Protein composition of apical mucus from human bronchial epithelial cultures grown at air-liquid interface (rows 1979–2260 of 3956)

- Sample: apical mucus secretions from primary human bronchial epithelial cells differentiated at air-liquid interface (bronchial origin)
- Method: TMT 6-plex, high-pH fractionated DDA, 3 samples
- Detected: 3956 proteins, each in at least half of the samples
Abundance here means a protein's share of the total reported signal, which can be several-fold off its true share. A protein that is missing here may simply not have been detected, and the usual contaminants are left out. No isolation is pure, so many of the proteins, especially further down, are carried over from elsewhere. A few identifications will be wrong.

rank,gene name,protein name,share (ppm),known location
1979,SPR,Sepiapterin reductase,22,cytoplasm
1980,UBE2H,Ubiquitin-conjugating enzyme E2 H,22,
1981,RRAD,GTP-binding protein RAD,22,cell membrane
1982,RAD50,DNA repair protein RAD50,22,nucleus and chromosome
1983,GLCE,D-glucuronyl C5-epimerase,22,Golgi
1984,CRIP1,Cysteine-rich protein 1,22,
1985,VASN,Vasorin,22,membrane and secreted
1986,ATP6V1H,V-type proton ATPase subunit H,21,cytoplasmic vesicle and clathrin-coated vesicle membrane
1987,EXOC3,Exocyst complex component 3,21,cytoplasm and perinuclear region
1988,EXOC8,Exocyst complex component 8,21,cytoplasm and perinuclear region
1989,FAS,Tumor necrosis factor receptor superfamily member 6,21,cell membrane and membrane raft
1990,SYT7,Synaptotagmin-7,21,cell membrane and presynaptic cell membrane
1991,HEATR5B,HEAT repeat-containing protein 5B,21,cytoplasm and perinuclear region
1992,EPHB4,Ephrin type-B receptor 4,21,cell membrane
1993,PHLDA3,Pleckstrin homology-like domain family A member 3,21,cytoplasm and membrane
1994,PLD3,5'-3' exonuclease PLD3,21,endoplasmic reticulum and lysosome
1995,MICALL1,MICAL-like protein 1,21,recycling endosome membrane and late endosome membrane
1996,SEC22B,Vesicle-trafficking protein SEC22b,21,endoplasmic reticulum and Golgi
1997,MGST1,Microsomal glutathione S-transferase 1,21,endoplasmic reticulum and mitochondrion
1998,LTBP2,Latent-transforming growth factor beta-binding protein 2,21,secreted and extracellular space
1999,ATP1B3,Sodium/potassium-transporting ATPase subunit beta-3,21,apical cell membrane and basolateral cell membrane
2000,MYADM,Myeloid-associated differentiation marker,21,membrane
2001,MCU,"Calcium uniporter protein, mitochondrial",21,mitochondrion
2002,CARM1,Histone-arginine methyltransferase CARM1,21,nucleus and cytoplasm
2003,ACOX1,Peroxisomal acyl-coenzyme A oxidase 1,21,peroxisome
2004,DDX42,ATP-dependent RNA helicase DDX42,21,cytoplasm and nucleus
2005,HLA-F,"HLA class I histocompatibility antigen, alpha chain F",21,cell membrane and early endosome membrane
2006,ALDH4A1,"Delta-1-pyrroline-5-carboxylate dehydrogenase, mitochondrial",21,mitochondrion
2007,CTBP1,C-terminal-binding protein 1,21,cytoplasm and nucleus
2008,TTLL12,Tubulin--tyrosine ligase-like protein 12,21,cytoplasm and midbody
2009,USP7,Ubiquitin carboxyl-terminal hydrolase 7,21,nucleus and cytoplasm
2010,ALAD,Delta-aminolevulinic acid dehydratase,21,cytoplasm and cytosol
2011,PEF1,Peflin,21,cytoplasm and endoplasmic reticulum
2012,COL5A1,Collagen alpha-1(V) chain,21,secreted and extracellular space
2013,EIF3J,Eukaryotic translation initiation factor 3 subunit J,21,cytoplasm
2014,G3BP2,Ras GTPase-activating protein-binding protein 2,21,cytoplasm and stress granule
2015,SUB1,Activated RNA polymerase II transcriptional coactivator p15,21,nucleus
2016,CRYM,Ketimine reductase mu-crystallin,21,cytoplasm
2017,HIBADH,"3-hydroxyisobutyrate dehydrogenase, mitochondrial",21,mitochondrion
2018,MPV17,Mitochondrial inner membrane protein Mpv17,21,mitochondrion
2019,GMPS,GMP synthase [glutamine-hydrolyzing],21,cytoplasm and cytosol
2020,NIF3L1,NIF3-like protein 1,21,cytoplasm and nucleus
2021,AP1S1,AP-1 complex subunit sigma-1A,21,Golgi and cytoplasmic vesicle membrane
2022,XDH,Xanthine dehydrogenase/oxidase,21,cytoplasm and peroxisome
2023,SSRP1,FACT complex subunit SSRP1,21,nucleus and nucleolus
2024,ICAM5,Intercellular adhesion molecule 5,21,membrane
2025,DAP,Death-associated protein 1,20,
2026,SMPD1,Sphingomyelin phosphodiesterase,20,lysosome and lipid droplet
2027,IFT27,Intraflagellar transport protein 27 homolog,20,cell projection and cilium
2028,SF3A1,Splicing factor 3A subunit 1,20,nucleus
2029,SERPINI1,Neuroserpin,20,secreted and cytoplasmic vesicle
2030,OLFML2A,Olfactomedin-like protein 2A,20,secreted
2031,DNAH5,Dynein axonemal heavy chain 5,20,cytoplasm and cytoskeleton
2032,NPLOC4,Nuclear protein localization protein 4 homolog,20,cytoplasm and cytosol
2033,MBOAT7,Membrane-bound acylglycerophosphatidylinositol O-acyltransferase MBOAT7,20,endoplasmic reticulum
2034,ENDOD1,Endonuclease domain-containing 1 protein,20,secreted
2035,DNAH9,Dynein axonemal heavy chain 9,20,cytoplasm and cytoskeleton
2036,GLRX,Glutaredoxin-1,20,cytoplasm
2037,GSTM1,Glutathione S-transferase Mu 1,20,cytoplasm
2038,SUMF2,Inactive C-alpha-formylglycine-generating enzyme 2,20,endoplasmic reticulum
2039,SPAG1,Sperm-associated antigen 1,20,cytoplasm and dynein axonemal particle
2040,ALDH6A1,"Methylmalonate-semialdehyde/malonate-semialdehyde dehydrogenase [acylating], mitochondrial",20,mitochondrion
2041,GMFB,Glia maturation factor beta,20,
2042,GAK,Cyclin-G-associated kinase,20,cytoplasm and perinuclear region
2043,FBP1,"Fructose-1,6-bisphosphatase 1",20,
2044,KHDRBS1,"KH domain-containing, RNA-binding, signal transduction-associated protein 1",20,nucleus and cytoplasm
2045,SSR4,Translocon-associated protein subunit delta,20,endoplasmic reticulum
2046,MYO10,Unconventional myosin-X,20,cytoplasm and cytosol
2047,DARS2,"Aspartate--tRNA ligase, mitochondrial",20,mitochondrion
2048,ENAH,Protein enabled homolog,20,cytoplasm and cytoskeleton
2049,PGAM5,"Serine/threonine-protein phosphatase PGAM5, mitochondrial",20,mitochondrion
2050,DHRS7,Dehydrogenase/reductase SDR family member 7,20,endoplasmic reticulum
2051,PPP2R2D,Serine/threonine-protein phosphatase 2A 55 kDa regulatory subunit B delta isoform,20,cytoplasm
2052,RUFY1,RUN and FYVE domain-containing protein 1,20,early endosome membrane
2053,TRNT1,"CCA tRNA nucleotidyltransferase 1, mitochondrial",20,mitochondrion and cytoplasm
2054,ADAM28,Disintegrin and metalloproteinase domain-containing protein 28,20,cell membrane and secreted
2055,NBEAL2,Neurobeachin-like protein 2,20,endoplasmic reticulum
2056,ADI1,Acireductone dioxygenase,20,cytoplasm and nucleus
2057,AACS,Acetoacetyl-CoA synthetase,20,cytoplasm and cytosol
2058,SDR39U1,Epimerase family protein SDR39U1,20,
2059,ROCK2,Rho-associated protein kinase 2,20,cytoplasm and cell membrane
2060,PRKCI,Protein kinase C iota type,20,cytoplasm and membrane
2061,PSMD4,26S proteasome non-ATPase regulatory subunit 4,20,
2062,AP3D1,AP-3 complex subunit delta-1,20,cytoplasm and Golgi
2063,ATG3,Ubiquitin-like-conjugating enzyme ATG3,20,cytoplasm
2064,ESYT2,Extended synaptotagmin-2,20,cell membrane and endoplasmic reticulum
2065,NHLRC2,NHL repeat-containing protein 2,20,cytoplasm and cytosol
2066,TLR3,Toll-like receptor 3,19,endoplasmic reticulum and endosome membrane
2067,SMAD5,Mothers against decapentaplegic homolog 5,19,cytoplasm and nucleus
2068,SH3GLB1,Endophilin-B1,19,cytoplasm and Golgi
2069,PI4KA,Phosphatidylinositol 4-kinase alpha,19,cytoplasm and cell membrane
2070,MAGT1,Dolichyl-diphosphooligosaccharide--protein glycosyltransferase subunit MAGT1,19,cell membrane and endoplasmic reticulum
2071,KPNA3,Importin subunit alpha-4,19,cytoplasm and nucleus
2072,GAR1,H/ACA ribonucleoprotein complex subunit 1,19,nucleus and nucleolus
2073,EIF3F,Eukaryotic translation initiation factor 3 subunit F,19,cytoplasm
2074,DPYD,Dihydropyrimidine dehydrogenase [NADP(+)],19,cytoplasm
2075,SMAD1,Mothers against decapentaplegic homolog 1,19,cytoplasm and nucleus
2076,KPNA6,Importin subunit alpha-7,19,
2077,SYTL4,Synaptotagmin-like protein 4,19,membrane and cell membrane
2078,SUPT5H,Transcription elongation factor SPT5,19,nucleus
2079,MAP4K4,Mitogen-activated protein kinase kinase kinase kinase 4,19,cytoplasm
2080,PRXL2A,Peroxiredoxin-like 2A,19,cytoplasm and secreted
2081,LDLRAP1,Low density lipoprotein receptor adapter protein 1,19,cytoplasm
2082,STX7,Syntaxin-7,19,early endosome membrane
2083,GNE,Bifunctional UDP-N-acetylglucosamine 2-epimerase/N-acetylmannosamine kinase,19,cytoplasm and cytosol
2084,NAXE,NAD(P)H-hydrate epimerase,19,mitochondrion and secreted
2085,CELSR1,Cadherin EGF LAG seven-pass G-type receptor 1,19,cell membrane
2086,JAG1,Protein jagged-1,19,membrane and cell membrane
2087,DDI2,Protein DDI1 homolog 2,19,cytoplasm and cytosol
2088,TIAL1,Nucleolysin TIAR,19,nucleus and cytoplasm
2089,CMIP,C-Maf-inducing protein,19,nucleus and cytoplasm
2090,ENTPD6,Ectonucleoside triphosphate diphosphohydrolase 6,19,Golgi and secreted
2091,SKIC8,Superkiller complex protein 8,19,nucleus and cytoplasm
2092,KLC2,Kinesin light chain 2,19,cytoplasm and cytoskeleton
2093,DCBLD1,"Discoidin, CUB and LCCL domain-containing protein 1",19,membrane
2094,PGCKA1,PDCD10 and GCKIII kinases-associated protein 1,19,cell membrane
2095,MPRIP,Myosin phosphatase Rho-interacting protein,19,cytoplasm and cytoskeleton
2096,CSRP1,Cysteine and glycine-rich protein 1,19,nucleus
2097,CCM2,Cerebral cavernous malformations 2 protein,19,cytoplasm
2098,GBF1,Golgi-specific brefeldin A-resistance guanine nucleotide exchange factor 1,19,Golgi and endoplasmic reticulum
2099,SRGAP2,SLIT-ROBO Rho GTPase-activating protein 2,19,cell membrane and cell projection
2100,FMR1,Fragile X messenger ribonucleoprotein 1,19,cytoplasm and cytoplasmic ribonucleoprotein granule
2101,CACNG6,Voltage-dependent calcium channel gamma-6 subunit,19,cell membrane
2102,MAN1A2,"Mannosyl-oligosaccharide 1,2-alpha-mannosidase IB",19,Golgi
2103,CBX1,Chromobox protein homolog 1,19,nucleus
2104,GTF2F2,General transcription factor IIF subunit 2,19,nucleus
2105,GLS,"Glutaminase kidney isoform, mitochondrial",19,mitochondrion and cytoplasm
2106,MX2,Interferon-induced GTP-binding protein Mx2,19,cytoplasm and nucleus
2107,DCTN5,Dynactin subunit 5,19,cytoplasm and cytoskeleton
2108,LLGL2,LLGL scribble cell polarity complex component 2,19,cytoplasm
2109,TIGAR,"Fructose-2,6-bisphosphatase TIGAR",19,cytoplasm and nucleus
2110,STAT6,Signal transducer and activator of transcription 6,19,cytoplasm and nucleus
2111,C11orf54,Ester hydrolase C11orf54,19,nucleus and cytoplasm
2112,TM9SF4,Transmembrane 9 superfamily member 4,19,membrane and Golgi
2113,HDGFL3,Hepatoma-derived growth factor-related protein 3,19,nucleus
2114,COX5B,"Cytochrome c oxidase subunit 5B, mitochondrial",19,mitochondrion
2115,EDF1,Endothelial differentiation-related factor 1,19,cytoplasm and nucleus
2116,IRGQ,Immunity-related GTPase family Q protein,19,lysosome and cytoplasmic vesicle
2117,TFPI,Tissue factor pathway inhibitor,19,secreted and microsome membrane
2118,MRI1,Methylthioribose-1-phosphate isomerase,18,nucleus and cytoplasm
2119,A0A3Q1MG12,LIM zinc-binding domain-containing protein,18,
2120,KIF13B,Kinesin-like protein KIF13B,18,cytoplasm and cytoskeleton
2121,SORBS2,Sorbin and SH3 domain-containing protein 2,18,cytoplasm and perinuclear region
2122,COL6A1,Collagen alpha-1(VI) chain,18,secreted and extracellular space
2123,HDHD2,Haloacid dehalogenase-like hydrolase domain-containing protein 2,18,
2124,MAPK14,Mitogen-activated protein kinase 14,18,cytoplasm and nucleus
2125,CHID1,Chitinase domain-containing protein 1,18,secreted and lysosome
2126,LCMT1,Leucine carboxyl methyltransferase 1,18,
2127,ARHGEF37,Rho guanine nucleotide exchange factor 37,18,
2128,PLD2,Phospholipase D2,18,cell membrane
2129,PDCD4,Programmed cell death protein 4,18,nucleus and cytoplasm
2130,TBL1XR1,F-box-like/WD repeat-containing protein TBL1XR1,18,nucleus
2131,RAB34,Ras-related protein Rab-34,18,cytoplasm and Golgi
2132,PPME1,Protein phosphatase methylesterase 1,18,
2133,GOLGA4,Golgin subfamily A member 4,18,cytoplasm and Golgi
2134,PDHX,"Pyruvate dehydrogenase protein X component, mitochondrial",18,mitochondrion
2135,CAD,Multifunctional protein CAD,18,cytoplasm and nucleus
2136,TIPRL,TIP41-like protein,18,cytoplasm
2137,RAB21,Ras-related protein Rab-21,18,endoplasmic reticulum and Golgi
2138,PCDHA4,Protocadherin alpha-4,18,cell membrane
2139,IFIT1,Antiviral innate immune response effector IFIT1,18,cytoplasm
2140,EXOC4,Exocyst complex component 4,18,midbody and midbody ring
2141,PSMD10,26S proteasome non-ATPase regulatory subunit 10,18,cytoplasm and nucleus
2142,TPD52L2,Tumor protein D54,18,
2143,ALDH5A1,"Succinate-semialdehyde dehydrogenase, mitochondrial",18,mitochondrion
2144,CELF1,CUGBP Elav-like family member 1,18,nucleus and cytoplasm
2145,RPS27,Small ribosomal subunit protein eS27,18,cytoplasm and nucleus
2146,ACAP2,"Arf-GAP with coiled-coil, ANK repeat and PH domain-containing protein 2",18,cell membrane and endosome membrane
2147,MGST2,Microsomal glutathione S-transferase 2,18,endoplasmic reticulum and microsome membrane
2148,A4GALT,Lactosylceramide 4-alpha-galactosyltransferase,18,Golgi
2149,SLC7A5,Large neutral amino acids transporter small subunit 1,18,apical cell membrane and cell membrane
2150,PARD6B,Partitioning defective 6 homolog beta,18,cytoplasm and cell membrane
2151,SNX5,Sorting nexin-5,18,endosome and early endosome
2152,GLTP,Glycolipid transfer protein,18,cytoplasm
2153,PNPO,Pyridoxine-5'-phosphate oxidase,18,
2154,PLSCR3,Phospholipid scramblase 3,18,mitochondrion and nucleus
2155,CD36,Platelet glycoprotein 4,17,cell membrane and membrane raft
2156,NUDT21,Cleavage and polyadenylation specificity factor subunit 5,17,nucleus and cytoplasm
2157,CDH11,Cadherin-11,17,cell membrane
2158,FAM107B,Protein FAM107B,17,
2159,FAH,Fumarylacetoacetase,17,
2160,NPNT,Nephronectin,17,secreted and extracellular space
2161,RABGAP1,Rab GTPase-activating protein 1,17,cytoplasm and cytosol
2162,FERMT2,Fermitin family homolog 2,17,cytoplasm and cell cortex
2163,MATN2,Matrilin-2,17,secreted
2164,H6PD,GDH/6PGL endoplasmic bifunctional protein,17,endoplasmic reticulum
2165,SRM,Spermidine synthase,17,
2166,MTOR,Serine/threonine-protein kinase mTOR,17,lysosome and endoplasmic reticulum
2167,KYAT1,Kynurenine--oxoglutarate transaminase 1,17,cytoplasm and cytosol
2168,PKP2,Plakophilin-2,17,nucleus and cell junction
2169,SMARCC2,SWI/SNF complex subunit SMARCC2,17,nucleus
2170,RPS28,Small ribosomal subunit protein eS28,17,cytoplasm and cytosol
2171,CSTF3,Cleavage stimulation factor subunit 3,17,nucleus
2172,SMIM5,Small integral membrane protein 5,17,membrane
2173,FAHD2A,"Oxaloacetate tautomerase FAHD2A, mitochondrial",17,mitochondrion
2174,RCC1,Regulator of chromosome condensation,17,nucleus and chromosome
2175,PNPT1,"Polyribonucleotide nucleotidyltransferase 1, mitochondrial",17,cytoplasm and mitochondrion
2176,TAX1BP3,Tax1-binding protein 3,17,cytoplasm and nucleus
2177,ENOPH1,Enolase-phosphatase E1,17,cytoplasm and nucleus
2178,PRKAR2B,cAMP-dependent protein kinase type II-beta regulatory subunit,17,cytoplasm and cell membrane
2179,ITGA5,Integrin alpha-5,17,cell membrane and cell junction
2180,COL5A2,Collagen alpha-2(V) chain,17,secreted and extracellular space
2181,PTGR2,Prostaglandin reductase 2,17,cytoplasm
2182,KIAA1217,Sickle tail protein homolog,17,cytoplasm and cytoskeleton
2183,CRYBG1,Beta/gamma crystallin domain-containing protein 1,17,
2184,NADSYN1,Glutamine-dependent NAD(+) synthetase,17,
2185,ADAMTSL3,ADAMTS-like protein 3,17,secreted and extracellular space
2186,POF1B,Protein POF1B,17,cell junction and tight junction
2187,HMGB2,High mobility group protein B2,17,nucleus and chromosome
2188,IKBKB,Inhibitor of nuclear factor kappa-B kinase subunit beta,17,cytoplasm and nucleus
2189,PCDHAC2,Protocadherin alpha-C2,17,cell membrane
2190,TBCD,Tubulin-specific chaperone D,17,cell junction and tight junction
2191,DDX19A,ATP-dependent RNA helicase DDX19A,17,cytoplasm and nucleus
2192,PITHD1,PITH domain-containing protein 1,17,cytoplasm
2193,LIPH,Lipase member H,17,secreted and cell membrane
2194,CCDC93,Coiled-coil domain-containing protein 93,17,early endosome
2195,ACYP1,Acylphosphatase-1,17,
2196,CFD,Complement factor D,17,secreted
2197,TRIM47,E3 ubiquitin-protein ligase TRIM47,17,cytoplasm and nucleus
2198,NEBL,Nebulette,17,cytoplasm
2199,MTCH2,Mitochondrial carrier homolog 2,17,mitochondrion
2200,DKK1,Dickkopf-related protein 1,17,secreted
2201,TNFAIP3,Tumor necrosis factor alpha-induced protein 3,17,cytoplasm and nucleus
2202,BAX,Apoptosis regulator BAX,16,mitochondrion and cytoplasm
2203,STX2,Syntaxin-2,16,membrane
2204,HSDL2,Hydroxysteroid dehydrogenase-like protein 2,16,peroxisome and mitochondrion
2205,NUBP1,Cytosolic Fe-S cluster assembly factor NUBP1,16,cytoplasm and nucleus
2206,WNT4,Protein Wnt-4,16,secreted and extracellular space
2207,PAPSS2,Bifunctional 3'-phosphoadenosine 5'-phosphosulfate synthase 2,16,
2208,SERPINA5,Plasma serine protease inhibitor,16,secreted and extracellular space
2209,SPART,Spartin,16,cytoplasm and midbody
2210,AGT,Angiotensinogen,16,secreted
2211,RTRAF,"RNA transcription, translation and transport factor protein",16,nucleus and cytoplasm
2212,ABO,Histo-blood group ABO system transferase,16,Golgi and secreted
2213,UBXN6,UBX domain-containing protein 6,16,cytoplasm and cytosol
2214,NDUFS7,"NADH dehydrogenase [ubiquinone] iron-sulfur protein 7, mitochondrial",16,mitochondrion
2215,TTC1,Tetratricopeptide repeat protein 1,16,
2216,GORASP1,Golgi reassembly-stacking protein 1,16,Golgi and endoplasmic reticulum
2217,MYO18A,Unconventional myosin-XVIIIa,16,Golgi and cytoplasm
2218,HLA-DPB1,"HLA class II histocompatibility antigen, DP beta 1 chain",16,cell membrane and endoplasmic reticulum
2219,CERT1,Ceramide transfer protein,16,cytoplasm and Golgi
2220,MMS19,MMS19 nucleotide excision repair protein homolog,16,nucleus and cytoplasm
2221,PTK2,Focal adhesion kinase 1,16,cell junction and focal adhesion
2222,MTA1,Metastasis-associated protein MTA1,16,nucleus and cytoplasm
2223,IVD,"Isovaleryl-CoA dehydrogenase, mitochondrial",16,mitochondrion
2224,UBFD1,Ubiquitin domain-containing protein UBFD1,16,
2225,SPCS3,Signal peptidase complex subunit 3,16,endoplasmic reticulum
2226,ERICH3,Glutamate-rich protein 3,16,cell projection and cilium
2227,KPNA1,Importin subunit alpha-5,16,cytoplasm and nucleus
2228,WIPI1,WD repeat domain phosphoinositide-interacting protein 1,16,Golgi and endosome
2229,MCCC1,"Methylcrotonoyl-CoA carboxylase subunit alpha, mitochondrial",16,mitochondrion
2230,ARFGAP2,ADP-ribosylation factor GTPase-activating protein 2,16,cytoplasm and Golgi
2231,DDX6,Probable ATP-dependent RNA helicase DDX6,16,cytoplasm and p-body
2232,RPS29,Small ribosomal subunit protein uS14,16,cytoplasm and cytosol
2233,ATP6V1G1,V-type proton ATPase subunit G 1,16,apical cell membrane
2234,VPS33A,Vacuolar protein sorting-associated protein 33A,16,cytoplasmic vesicle and late endosome membrane
2235,OAF,Out at first protein homolog,16,
2236,SHC1,SHC-transforming protein 1,16,cytoplasm and cell junction
2237,UBQLN1,Ubiquilin-1,16,cytoplasm and nucleus
2238,SEC24D,Protein transport protein Sec24D,16,cytoplasmic vesicle and copii-coated vesicle membrane
2239,RPL36AL,Ribosomal protein eL42-like,16,cytoplasm
2240,G3BP1,Ras GTPase-activating protein-binding protein 1,16,cytoplasm and cytosol
2241,RFTN1,Raftlin,16,cell membrane and cytoplasm
2242,PLIN2,Perilipin-2,16,membrane and lipid droplet
2243,LTBP1,Latent-transforming growth factor beta-binding protein 1,16,secreted and extracellular space
2244,RRM2B,Ribonucleoside-diphosphate reductase subunit M2 B,16,cytoplasm and nucleus
2245,HNMT,Histamine N-methyltransferase,16,cytoplasm
2246,HDAC2,Histone deacetylase 2,16,nucleus and cytoplasm
2247,CSF3,Granulocyte colony-stimulating factor,16,secreted
2248,TRIP6,Thyroid receptor-interacting protein 6,16,cytoplasm and cytoskeleton
2249,NRCAM,Neuronal cell adhesion molecule,16,cell membrane and cell projection
2250,DPCD,Protein DPCD,16,
2251,COPE,Coatomer subunit epsilon,16,cytoplasm and Golgi
2252,PTPRU,Receptor-type tyrosine-protein phosphatase U,16,cell junction and cell membrane
2253,ACSF3,"Malonate--CoA ligase ACSF3, mitochondrial",16,mitochondrion
2254,SNRPB,Small nuclear ribonucleoprotein-associated proteins B and B',16,cytoplasm and cytosol
2255,WASHC5,WASH complex subunit 5,16,cytoplasm and cytosol
2256,SYNGR2,Synaptogyrin-2,16,cytoplasmic vesicle membrane and cytoplasmic vesicle
2257,TSKU,Tsukushi,16,secreted
2258,NDUFA10,"NADH dehydrogenase [ubiquinone] 1 alpha subcomplex subunit 10, mitochondrial",16,mitochondrion
2259,TOM1L1,TOM1-like protein 1,16,Golgi and endosome membrane
2260,OS9,Protein OS-9,16,endoplasmic reticulum